Proteins in the chromatin fraction of G2-arrested chicken DT40 cells expressing Halo-tagged CAP-H [1-314 of 5660]

DT40 chicken B-lymphoma cells engineered so that CDK1 is sensitive to the inhibitor 1NM-PP1 were arrested just before mitosis, at the G2/M boundary. In this line CAP-H, the kleisin subunit of condensin I, carries a Halo tag; condensin I is mostly cytoplasmic in interphase and loads onto chromosomes as cells enter mitosis. Chromatin-bound proteins were enriched by ChEP, which crosslinks cells with formaldehyde and strips loosely attached proteins from chromatin by stringent washes.

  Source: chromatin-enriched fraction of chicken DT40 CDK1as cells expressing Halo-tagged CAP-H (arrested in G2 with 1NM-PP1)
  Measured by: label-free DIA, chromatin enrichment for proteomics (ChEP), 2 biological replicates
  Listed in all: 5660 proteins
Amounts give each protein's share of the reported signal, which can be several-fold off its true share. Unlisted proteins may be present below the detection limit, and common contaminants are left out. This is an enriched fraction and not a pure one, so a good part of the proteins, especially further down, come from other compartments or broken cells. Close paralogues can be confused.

Histone H2A.J (H2A-IX) [P70082]: 9.4%; Histone H2B 8 (H2B-VIII) [Q9PSW9]: 8.3%; Histone H3.2 (H3-I) [P84229]: 4.9%; Histone H4 (H4-I) [P62801]: 2.8%; Histone cluster 1, H1.10 (similar to human histone cluster 1, class H1s) (HIST1H110) [A0A8V0YDC1]: 2%; Peptidyl-prolyl cis-trans isomerase (PPIA) [A0A8V0Z0N7]: 0.96%; Histone H2A.V (H2AZ2) [P02272]: 0.73%; Actin, cytoplasmic 2 (ACTG1) [Q5ZMQ2]: 0.71%; Nucleolin (NCL) [P15771]: 0.66%; DNA topoisomerase 2 (TOP2A) [A0A8V0ZR37]: 0.64%; Probable ATP-dependent RNA helicase DDX5 (DDX5) [A0A3S5ZPN3]: 0.59%.
Heteroous nuclear ribonucleoprotein A2/B1 (HNRNPA2B1) [Q5ZME1]: 0.57%; Pyruvate kinase (PKLR) [A0A8V0ZG96]: 0.55%; Glyceraldehyde-3-phosphate dehydrogenase (GAPDH) [P00356]: 0.53%; Splicing factor proline and glutamine rich (SFPQ) [A0A1D5P8I3]: 0.47%; Heteroous nuclear ribonucleoprotein H1 (HNRNPH1) [A0A8V0YJ12]: 0.46%; Heterogeneous nuclear ribonucleoprotein D-like (HNRNPDL) [Q5ZI72]: 0.41%; Heteroous nuclear ribonucleoprotein M (HNRNPM) [A0A8V1AIA0]: 0.38%; Heat shock 70kDa protein 8 (HSPA8) [A0A8V1A5Y2]: 0.38%; Heterogeneous nuclear ribonucleoprotein A3 (HNRNPA3) [A0A1D5PXH1]: 0.37%; Ubiquitin-ribosomal protein eS31 fusion protein (RPS27A) [P79781]: 0.37%; TNF receptor associated protein 1 (TRAP1) [A0A8V0YXD5]: 0.36%.
Tubulin alpha chain (LOC100857858) [A0A8V0ZZ89]: 0.36%; RRM domain-containing protein (HNRNPC) [A0A8V0X7I3]: 0.35%; Heterogeneous nuclear ribonucleoprotein U (HNRNPU) [A0A8V0XYP5]: 0.35%; Heat shock protein HSP 90-alpha (HSP90AA1) [P11501]: 0.32%; Heteroous nuclear ribonucleoprotein A1 (HNRNPA1) [A0A8V0ZRC6]: 0.28%; Eukaryotic initiation factor 4A-III (EIF4A3) [Q5ZM36]: 0.28%; Far upstream element-binding protein 2 (KHSRP) [Q8UVD9]: 0.27%; Histone H2B 7 (H2B-VII) [P0C1H5]: 0.25%; Nucleophosmin (NPM1) [A0A8V0Y5D3]: 0.25%; Serine and arginine rich splicing factor 6 (SRSF6) [A0A8V1A601]: 0.25%; Elongation factor 1-alpha 1 (EEF1A) [Q90835]: 0.24%.
Heterogeneous nuclear ribonucleoprotein A0 (RBMXL3) [F1NCI5]: 0.23%; Histone H2A (H2AFX) [A0A1L1RNY8]: 0.22%; Non-POU domain containing, octamer-binding (NONO) [A0A8V0YZ19]: 0.22%; GTP-binding nuclear protein Ran (RAN) [P42558]: 0.22%; RNA helicase (DDX21) [A0A8V0ZUQ0]: 0.21%; SRSF7 factor (SRSF7) [A0A1D5PX32]: 0.21%; Tubulin alpha 1a (TUBA1A) [A0A8V0ZZM1]: 0.21%; Lamin B2 (LMNB2) [A0A3Q2U596]: 0.2%; Heterogeneous nuclear ribonucleoprotein K (HNRNPK) [A0A8V0YW88]: 0.2%; Phosphoglycerate kinase (PGK) [P51903]: 0.2%; Eukaryotic initiation factor 4A-II (EIF4A2) [Q8JFP1]: 0.19%.
Ribosomal protein S14 (RPS14) [Q5ZHW8]: 0.19%; DNA replication licensing factor MCM2 (MCM2) [A0A8V1AFJ9]: 0.19%; Peroxiredoxin-1 (PRDX1) [P0CB50]: 0.19%; Polypyrimidine tract-binding protein 1 (PTBP1) [A0A8V1ABY0]: 0.18%; DNA replication licensing factor MCM6 (MCM6) [A0A8V0ZC95]: 0.18%; Serine/threonine-protein phosphatase (PPP1CA) [A0A8V0ZWA8]: 0.18%; Alpha-enolase (ENO1) [P51913]: 0.17%; Acidic leucine-rich nuclear phosphoprotein 32 family member (ANP32A) [A0A8V0Z1K7]: 0.17%; RNA helicase (DHX15) [F1NHI3]: 0.17%; Spliceosome RNA helicase DDX39B (DDX39B) [Q5ZHZ0]: 0.16%; Poly(rC) binding protein 2 (PCBP2) [A0A8V1A118]: 0.16%.
Serine/arginine-rich splicing factor 1 (SRSF1) [Q5ZML3]: 0.16%; FACT complex subunit SSRP1 (SSRP1) [Q04678]: 0.16%; Tubulin beta chain (TUBB4B) [A0A8V1AEW4]: 0.16%; Matrin 3 (MATR3) [A0A8V0XTL6]: 0.15%; DNA replication licensing factor MCM5 (MCM5) [Q5ZKL0]: 0.15%; Splicing factor 3B subunit 3 (SF3B3) [A0A1D6UPS9]: 0.15%; Phosphoglucomutase-1 (PGM1) [A0A8V1A185]: 0.15%; Serine and arginine rich splicing factor 4 (SRSF4) [A0A8V0YX41]: 0.15%; Thymocyte nuclear protein 1 (THYN1) [A0A8V0ZXE5]: 0.15%; Heteroous nuclear ribonucleoprotein R (HNRNPR) [A0A8V0YGA1]: 0.15%; Regulation of nuclear pre-mRNA domain containing 1B (RPRD1B) [A0A8V0YTG0]: 0.15%.
Adenosylhomocysteinase (AHCY) [A0A8V0ZZJ0]: 0.15%; Tubulin beta chain (TUBB2A) [A0A8V0YNJ4]: 0.15%; Pre-mRNA processing factor 8 (PRPF8) [A0A8V1ACE0]: 0.15%; DEAD-box helicase 17 (DDX17) [A0A1D5PD32]: 0.15%; DNA helicase (CHD4) [A0A8V0ZGB8]: 0.15%; Kinesin-like protein (KIF3C) [A0A8V0Y6G1]: 0.14%; Lamin B1 (LMNB1) [A0A8V0YN43]: 0.14%; ATP-dependent RNA helicase (DDX24) [A0A8V0Z289]: 0.14%; Histone H1.11R (P08288): 0.14%; WD repeat domain 75 (WDR75) [A0A8V0YHC2]: 0.14%; High mobility group protein B1 (HMGB1) [Q9YH06]: 0.14%.
DNA topoisomerase I (TOP1) [A0A8V0ZIW3]: 0.13%; Alpha/beta hydrolase fold-3 domain-containing protein (AADACL3B) [A0A8V0ZGR1]: 0.13%; U2 small nuclear RNA auxiliary factor 1 (U2AF1) [A0A8V0YBF7]: 0.13%; Poly [ADP-ribose] polymerase (PARP1) [A0A8V0Z8L1]: 0.13%; RNA helicase (DDX47) [Q5ZLB0]: 0.13%; RNA binding motif protein, X-linked like 1 (RBMXL1) [F1NZD3]: 0.13%; Splicing factor 3b subunit 1 (SF3B1) [E1C2C3]: 0.13%; Ribosome biogenesis regulatory protein (RRS1) [A0A8V0XK68]: 0.13%; DNA replication licensing factor MCM3 (MCM3) [F1NFJ0]: 0.13%; YY2 transcription factor (YY2) [F1NHV6]: 0.13%; Pre-mRNA-splicing factor RBM22 (RBM22) [F1NMD7]: 0.12%.
Aquarius intron-binding spliceosomal factor (AQR) [A0A8V0XHD1]: 0.12%; Heteroous nuclear ribonucleoprotein H3 (HNRNPH3) [A0A8V0ZTM4]: 0.12%; Transketolase (TKTL1) [F1P1A5]: 0.12%; Eukaryotic translation initiation factor 5A-1 (EIF5A1) [Q09121]: 0.12%; Ribonucloprotein (A0A8V0Y1R2): 0.12%; Karyopherin subunit beta 1 (KPNB1) [A0A8V0ZPQ5]: 0.12%; Delta(14)-sterol reductase LBR (LBR) [A0A8V0YXW8]: 0.12%; Pre-mRNA-processing factor 19 (PRPF19) [A0A1D5PZS0]: 0.11%; Serine/arginine-rich splicing factor 5a (SRSF5A) [A0A8V0Z7S3]: 0.11%; FHA domain-containing protein (MKI67) [A0A8V0XI12]: 0.11%; T-complex protein 1 subunit beta (CCT2) [A0A8V0YCP2]: 0.11%.
GTP binding protein 4 (GTPBP4) [A0A8V0XI23]: 0.11%; Treacle ribosome biosis factor 1 (TCOF1) [A0A8V0YL15]: 0.11%; FACT complex subunit (A0A8V0X2U7): 0.11%; Tubulin beta-7 chain (P09244): 0.11%; DNA replication licensing factor MCM4 (MCM4) [A0A8V0XLC7]: 0.11%; Proliferating cell nuclear antigen (PCNA) [Q9DEA3]: 0.11%; VRK serine/threonine kinase 1 (VRK1) [A0A8V0YTL9]: 0.11%; Structural maintenance of chromosomes protein (SMC1) [Q8AWB7]: 0.11%; T-complex protein 1 subunit epsilon (CCT5) [Q5F411]: 0.11%; Transcription elongation regulator 1 (TCERG1) [A0A8V0YLI3]: 0.11%; RuvB-like helicase (RUVBL1) [A0A8V1AE58]: 0.11%.
T-complex protein 1 subunit delta (CCT4) [A0A8V0Z812]: 0.1%; Serine and arginine rich splicing factor 3 (SRSF3) [E1C8Y9]: 0.1%; Small ubiquitin-related modifier 1 (SUMO1) [Q8QGH2]: 0.1%; IF rod domain-containing protein (LOC420039) [A0A8V1A8U0]: 0.1%; Eukaryotic translation elongation factor 2 (EEF2) [A0A8V1A5F0]: 0.1%; Serine/arginine-rich splicing factor 2 (SRSF2) [P30352]: 0.1%; Methylthioribose-1-phosphate isomerase (MRI1) [A0A8V0XJU7]: 0.1%; RNA binding motif protein 4B (LOC100859276) [A0A8V0X364]: 0.1%; Polybromo 1 (PBRM1) [A0A8V1AEQ7]: 0.1%; Paraspeckle component 1 (PSPC1) [Q5ZK88]: 0.1%; Thymopoietin (TMPO) [A0A8V0YQB2]: 0.099%.
Nucleolar and coiled-body phosphoprotein 1 (NOLC1) [A0A8V0Z6M3]: 0.099%; SAP domain-containing protein (ACIN1) [A0A8V0XM45]: 0.097%; Glutaredoxin 3 (GLRX3) [A0A8V0X242]: 0.096%; Diphosphomevalonate decarboxylase (MVD) [A0A8V0Y2W7]: 0.096%; Eukaryotic translation initiation factor 4H (EIF4H) [A0A8V1ANP9]: 0.096%; T-complex protein 1 subunit eta (CCT7) [Q5ZJK8]: 0.094%; SNW domain-containing protein 1 (SNW1) [A0A8V0XNZ1]: 0.093%; T-complex protein 1 subunit gamma (CCT3) [A0A8V1ACX6]: 0.093%; Regulator of chromosome condensation 1 (RCC1) [A0A8V0Z0C9]: 0.093%; MCM N-terminal domain-containing protein (A0A8V0X5A6): 0.092%; IK cytokine (IK) [Q5ZHM2]: 0.092%.
Destrin (DSTN) [P18359]: 0.092%; WAPL cohesin release factor (WAPL) [A0A8V0Y6K3]: 0.091%; Keratin, type II cytoskeletal 8 (KRT8) [A0A8V0ZQC1]: 0.091%; Thyroid hormone receptor associated protein 3 (THRAP3) [F1NY54]: 0.089%; Small ribosomal subunit protein uS9 (RPS16) [R4GGJ0]: 0.089%; Cleavage and polyadenylation specificity factor subunit 6 (CPSF6) [Q5ZL34]: 0.088%; CWC15 spliceosome associated protein homolog (CWC15) [E1C8V6]: 0.088%; Histone H1.03 (P08285): 0.086%; Ribonuclease H2 subunit B (RNASEH2B) [A0A8V0XEJ9]: 0.086%; High mobility group nucleosome binding domain 1 (HMGN1) [A0A8V0YDY2]: 0.086%; L-lactate dehydrogenase B chain (LDHB) [P00337]: 0.086%.
Cell division cycle 5 like (CDC5L) [A0A8V0XY25]: 0.085%; GATA zinc finger domain containing 2A (GATAD2A) [A0A1D5PFQ6]: 0.083%; TPX2, microtubule nucleation factor (TPX2) [A0A8V0YGC2]: 0.083%; Splicing factor 3a subunit 1 (SF3A1) [F1NU16]: 0.083%; NOP58 ribonucleoprotein (NOP58) [A0A8V1A6A3]: 0.083%; DIS3 homolog, exosome endoribonuclease and 3'-5' exoribonuclease (DIS3) [A0A8V0X405]: 0.081%; Transformer 2 beta homolog (TRA2B) [A0A8V1A348]: 0.081%; ATP-dependent RNA helicase (DDX46) [E1BSC0]: 0.081%; Cyclin B3 (CCNB3) [A0A8V0YTT3]: 0.08%; Activating signal cointegrator 1 complex subunit 3 (SNRNP200) [A0A8V0Z655]: 0.079%; Asparagine synthetase [glutamine-hydrolyzing] (ASNS) [Q5ZJU3]: 0.079%.
Pre-mRNA processing factor 4 (PRPF4) [A0A8V1AGK5]: 0.078%; Transformer 2 alpha homolog (TRA2A) [A0A8V0X8R6]: 0.078%; High mobility group protein B3 (HMGB3) [P40618]: 0.078%; Kinesin family member 4B (KIF4B) [A0A8V0YWI6]: 0.077%; Histone-binding protein RBBP4 (RBBP4) [Q9W7I5]: 0.077%; Pre-mRNA-processing factor 6 (PRPF6) [A0A8V0ZIL6]: 0.077%; Talin 1 (TLN1) [A0A8V0Y699]: 0.076%; THO complex subunit 7 homolog (THOC7) [F1N915]: 0.076%; GMP synthase (glutamine-hydrolyzing) (GMPS) [F1NAQ8]: 0.076%; AT-rich interaction domain 1B (ARID1B) [A0A8V0XLF1]: 0.076%; Large ribosomal subunit protein eL22 (RPL22) [Q98TF8]: 0.076%.
Nucleolar protein 56 (NOP56) [A0A8V0XR62]: 0.075%; Mitotic checkpoint protein BUB3 (BUB3) [A0A1L1RRQ2]: 0.074%; Ribosome biogenesis protein BOP1 (BOP1) [A0A8V0XXH1]: 0.074%; Small nuclear ribonucleoprotein-associated protein B' (SNRPB) [Q9PV94]: 0.074%; Cyclin-dependent kinase 1 (CDK1) [P13863]: 0.073%; Nucleoporin 210 (NUP210) [A0A8V1A6M1]: 0.073%; Kinesin-like protein (KIFC1) [A0A8V0XHD4]: 0.073%; T-complex protein 1 subunit alpha (TCP1) [Q5ZMG9]: 0.072%; Stress-induced-phosphoprotein 1 (STIP1) [A0A8V0X7X7]: 0.072%; T-complex protein 1 subunit theta (CCT8) [A0A8V0YCQ1]: 0.072%; SWI/SNF related, matrix associated, actin dependent regulator of chromatin subfamily c member 1 (SMARCC1) [A0A8V1ADU0]: 0.071%.
RNA binding motif protein 12B (RBM12B) [Q5ZHZ9]: 0.071%; DNA mismatch repair protein (MSH2) [A0A8V0Z2L4]: 0.071%; Small nuclear ribonucleoprotein Sm D3 (SNRPD3) [A0A8V1A0R9]: 0.071%; Cyclin dependent kinase 10 (CDK10) [A0A3Q2UI62]: 0.07%; MYB binding protein 1a (MYBBP1A) [A0A8V1AI99]: 0.07%; DnaJ heat shock protein family (Hsp40) member C8 (DNAJC8) [F1ND15]: 0.07%; Kinesin-like protein (KIF20A) [A0A8V0Y8C8]: 0.07%; RNA binding motif protein 14 (RBM14) [A0A8V0X366]: 0.07%; Ubiquitin-ribosomal protein eL40 fusion protein (UBA52) [A0A8V1ACS0]: 0.069%; Nucleoprotein TPR (TPR) [A0A8V0ZIK0]: 0.069%; Dyskerin pseudouridine synthase 1 (DKC1) [A0A8V0YSM8]: 0.069%.
Heterochromatin protein 1-binding protein 3 (HP1BP3) [Q5ZM33]: 0.069%; Nucleophosmin/nucleoplasmin 3 (NPM3) [A0A8V0ZN24]: 0.069%; Uncharacterized protein (SAFB) [H9L022]: 0.068%; Small ubiquitin-related modifier 2 (SUMO2) [Q5ZJM9]: 0.067%; Tropomyosin 3 (TPM3) [A0A8V1ABT6]: 0.067%; SWI/SNF related, matrix associated, actin dependent regulator of chromatin, subfamily a, member 2 (SMARCA2) [A0A1D5PC01]: 0.065%; Tubulin alpha chain (TUBA8B) [F1NMP5]: 0.065%; DNA mismatch repair protein (MSH6) [A0A8V0ZA96]: 0.064%; Small ribosomal subunit protein eS1 (RPS3A) [A0A8V0XXX0]: 0.064%; Ubiquitin specific peptidase 36 (USP36) [A0A8V1ALD4]: 0.064%; NOP2 nucleolar protein (NOP2) [A0A8V0ZNS4]: 0.064%.
Chromobox 3 (CBX3) [A0A8V0XDL0]: 0.063%; Serine/threonine-protein kinase PLK (PLK1) [F1NCX7]: 0.063%; Histone H2A (A0A8V0YVZ5): 0.063%; C-terminal binding protein-like (CTBPL) [A0A8V0YGR7]: 0.063%; Far upstream element binding protein 1 (FUBP1) [A0A8V0ZP79]: 0.063%; Exportin 1 (XPO1) [A0A1D5P8H7]: 0.062%; Serine/arginine-rich splicing factor 10 (SRSF10) [A0A8V0YZE9]: 0.062%; Exportin-2 (CSE1L) [A0A8V0ZVB3]: 0.062%; Small nuclear ribonucleoprotein Sm D2 (SNRPD2) [A0A8V0Y8F5]: 0.062%; Core histone macro-H2A.1 (MACROH2A1) [O93327]: 0.062%; LUC7 like 2, pre-mRNA splicing factor (LUC7L2) [Q5ZLW7]: 0.062%.
RNA binding motif protein 39 (RBM23) [E1BRU3]: 0.062%; Nucleoporin 153 (NUP153) [A0A8V0YGY2]: 0.061%; Regulator of chromosome condensation 2 (RCC2) [A0A8V0ZE79]: 0.061%; DLG associated protein 5 (DLGAP5) [A0A8V0Z0R6]: 0.061%; RNA helicase (DDX27) [A0A8V0YNF9]: 0.061%; Heteroous nuclear ribonucleoprotein A/B (HNRNPAB) [A0A8V0YRG0]: 0.06%; Flap endonuclease 1 (FEN1) [Q5ZLN4]: 0.06%; Cell division cycle and apoptosis regulator 1 (CCAR1) [A0A8V0ZTK7]: 0.06%; Peter pan homolog (LOC107051197) [A0A8V0X785]: 0.06%; Nucleoporin 160 (NUP160) [A0A8V0ZYG0]: 0.06%; Ribosome biogenesis protein WDR12 (WDR12) [A0A8V0ZWS6]: 0.059%.
CWF21 domain-containing protein (LOC107050620) [A0A8V0X3G7]: 0.059%; RTF1 homolog, Paf1/RNA polymerase II complex component (RTF1) [A0A8V0ZQL8]: 0.058%; Cold-inducible RNA-binding protein (RBM3) [A0A8V1AH21]: 0.058%; Histone deacetylase 1 (HDAC1) [P56517]: 0.058%; Splicing factor 3a subunit 3 (SF3A3) [Q5F387]: 0.058%; DEK proto-onco (DEK) [A0A8V0Y1P8]: 0.058%; DNA-directed RNA polymerase RBP11-like dimerisation domain-containing protein (POLR2J) [A0A8V1AC50]: 0.058%; DAZ associated protein 1 (DAZAP1) [Q5ZM92]: 0.057%; DNA damage-binding protein 1 (DDB1) [Q805F9]: 0.057%; Bifunctional purine biosynthesis protein ATIC (ATIC) [P31335]: 0.057%; RAN binding protein 2 (LOC776067) [A0A8V0YKW9]: 0.057%.
Cleavage stimulation factor subunit 2 (CSTF2) [A0A8V0YX48]: 0.057%; Pinin (PNN) [E1C2F2]: 0.057%; Prostaglandin E synthase 3 (PTGES3) [A0A8V1A6B9]: 0.057%; High mobility group protein B2 (HMGB2) [F1NPU8]: 0.056%; 116 kDa U5 small nuclear ribonucleoprotein component (EFTUD2) [Q5F3X4]: 0.056%; Ubiquitin carboxyl-terminal hydrolase (USP14) [A0A8V0XRD1]: 0.056%; Midasin (MDN1) [A0A8V0XG49]: 0.056%; Prolyl 3-hydroxylase OGFOD1 (OGFOD1) [F1NBM0]: 0.056%; Histone H1.01 (P08284): 0.056%; Histone PARylation factor 1 (HPF1) [A0A8V0Y6A5]: 0.056%; Keratin, type I cytoskeletal 19 (KRT19) [O93256]: 0.055%.
Myelin expression factor 2 (MYEF2) [A0A8V0Z5S9]: 0.055%; Nicotinamide phosphoribosyltransferase (NAMPTP1) [A0A8V0Y502]: 0.055%; Methylmalonyl-CoA mutase, mitochondrial (MUT) [A0A8V0Y0K4]: 0.055%; SWI/SNF related, matrix associated, actin dependent regulator of chromatin, subfamily a, member 5 (SMARCA5) [A0A8V0Y5Z2]: 0.054%; Nucleolar and spindle-associated protein 1 (NUSAP1) [Q5ZJU5]: 0.054%; Poly(U) binding splicing factor 60 (PUF60) [A0A8V0XZS1]: 0.054%; Heterogeneous nuclear ribonucleoprotein L (LOC101749377) [A0A8V0Y526]: 0.054%; DBIRD complex subunit ZNF326 (ZNF326) [Q5ZJ02]: 0.054%; Aly/REF export factor (ALYREF) [E1C2L5]: 0.054%; Metastasis associated 1 family member 2 (MTA2) [A0A8V0XCH4]: 0.053%; Importin subunit alpha (KPNA2) [A0A1L1RX89]: 0.053%.
Nuclear pore complex protein Nup85 (NUP85) [A0A8V1ALR7]: 0.053%; UTP18 small subunit processome component (UTP18) [A0A8V1AGS5]: 0.053%; Macrophage migration inhibitory factor (MIF) [Q02960]: 0.053%; Structural maintenance of chromosomes protein (SMC3) [A0A8V0ZD52]: 0.053%; PDS5 cohesin associated factor A (PDS5A) [F1NIQ3]: 0.053%; KH RNA binding domain containing, signal transduction associated 1 (KHDRBS1) [A0A8V0YTR7]: 0.052%; CTR9 homolog, Paf1/RNA polymerase II complex component (CTR9) [A0A8V0ZFS8]: 0.052%; Ribosomal RNA processing 12 homolog (RRP12) [A0A8V0Z8M3]: 0.052%; rRNA 2'-O-methyltransferase fibrillarin (A0A8V0X950): 0.052%; Serine/arginine repetitive matrix protein 1 (SRRM1) [Q5ZMJ9]: 0.051%; Non-histone chromosomal protein HMG-17 (HMGN2) [P02314]: 0.051%.
Small ribosomal subunit protein RACK1 (RACK1) [P63247]: 0.051%; Sjogren syndrome antigen B (SSB) [A0A8V0ZTE2]: 0.051%; Ribosomal protein L4 (RPL4) [A0A8V0Z4U8]: 0.051%; DNA-(apurinic or apyrimidinic site) lyase (RPS3) [F1NPA9]: 0.05%; Endoplasmin (HSP90B1) [P08110]: 0.05%; RNA binding protein with serine rich domain 1 (RNPS1) [E1BV45]: 0.05%; H1.10 linker histone (LOC121111746) [A0A8V1A3E8]: 0.05%; 14-3-3 protein zeta (YWHAZ) [Q5ZKC9]: 0.05%; Cyclin-dependent kinase 2 (CDK2) [A0A8V1A1Y7]: 0.05%; NAD(P)H dehydrogenase [quinone] 1 (NQO1) [A0A8V0Y1T0]: 0.049%; RNA helicase (DDX3X) [A0A8V0XGV3]: 0.049%.
peptidylprolyl isomerase (PPIG) [A0A8V0ZU13]: 0.049%; Tyrosine-protein phosphatase non-receptor type 1 (PTPN1) [O13016]: 0.049%; TAR DNA-binding protein 43 (TARDBP) [Q5ZLN5]: 0.049%; Methyl-CpG binding domain protein 3 (MBD3) [A0A8V1AFX7]: 0.049%; Lens epithelium-derived growth factor (PSIP1) [Q5XXA9]: 0.049%; B-TFIID TATA-box binding protein associated factor 1 (BTAF1) [A0A1D5P1T4]: 0.049%; Heteroous nuclear ribonucleoprotein D (HNRNPD) [A0A8V0XIC8]: 0.049%; T-complex protein 1 subunit zeta (CCT6) [Q5ZJ54]: 0.049%; Ubiquitin carboxyl-terminal hydrolase (USP5) [A0A8V0ZUX9]: 0.048%; Nucleoside diphosphate kinase (O57535): 0.048%; Zinc finger protein 207 (ZNF207) [A0A8V1AJG1]: 0.048%.
Transformation/transcription domain associated protein (TRRAP) [A0A8V0ZNI1]: 0.048%; Borealin (LOC121107213) [A0A8V1AKD9]: 0.048%; Nuclear pore complex protein Nup93 (NUP93) [A0A8V1A4I4]: 0.048%; B30.2/SPRY domain-containing protein (BTN1) [A0A8V0XBM0]: 0.048%; Chloride intracellular channel protein (CLIC2) [A0A8V0YJY3]: 0.048%; RNA cytidine acetyltransferase (NAT10) [A0A8V1A820]: 0.048%; Ribosomal protein S11 (RPS11) [A0A8V0X317]: 0.047%; KRR1 small subunit processome component (KRR1) [A0A8V0YBI4]: 0.047%; Deoxynucleotidyltransferase terminal interacting protein 2 (DNTTIP2) [A0A8V0ZY18]: 0.047%; HEAT repeat-containing protein 1 (HEATR1) [A0A8V0Y8Z0]: 0.047%; Ribosome biogenesis protein BRX1 homolog (BRIX1) [F1NSS7]: 0.047%.
DNA topoisomerase 2 (TOP2B) [A0A8V0XD34]: 0.047%; Activating transcription factor 7-interacting protein 1 (ATF7IP) [Q5ZIE8]: 0.047%; Death domain-containing protein (A0A8V0ZTG3): 0.047%; FACT complex subunit Spt16 N-terminal lobe domain-containing protein (A0A8V0X009): 0.046%; Ski2 like RNA helicase 2 (SKIV2L2) [A0A8V0YUC5]: 0.046%; Small ribosomal subunit protein uS10 (RPS20) [F1NH93]: 0.046%; Cysteine rich protein 1 (CRIP1) [A0A8V0YKN7]: 0.046%; UTP20 small subunit processome component (UTP20) [A0A8V0YC22]: 0.045%; BMS1, ribosome biosis factor (BMS1) [A0A8V0YGR9]: 0.045%; Histone acetyltransferase type B catalytic subunit (HAT1) [F1P5A3]: 0.045%; Small nuclear ribonucleoprotein A' (SNRPA1) [F1NAC8]: 0.045%.
Farnesyl pyrophosphate synthase (FDPS) [A0A8V1AK88]: 0.045%; Small ribosomal subunit protein eS25 (SLC37A4) [A0A8V1A7V4]: 0.045%; Small nuclear ribonucleoprotein Sm D1 (SNRPD1) [A0A8V0Z2U4]: 0.045%; Nucleoside diphosphate kinase (NME1) [A0A8V1AL38]: 0.045%; Apoptosis inhibitor 5 (API5) [Q5ZMW3]: 0.045%; 60 kDa heat shock protein, mitochondrial (HSPD1) [Q5ZL72]: 0.044%.

Histones dominate the top, with nuclear scaffold and RNA-processing proteins such as lamin B2, hnRNP U, SFPQ and NONO, plus the replicative helicase subunit MCM2 and topoisomerase II alpha. Abundant cytoplasmic proteins such as GAPDH, actin and HSP90 are also present, reflecting carry-over in a crude chromatin preparation.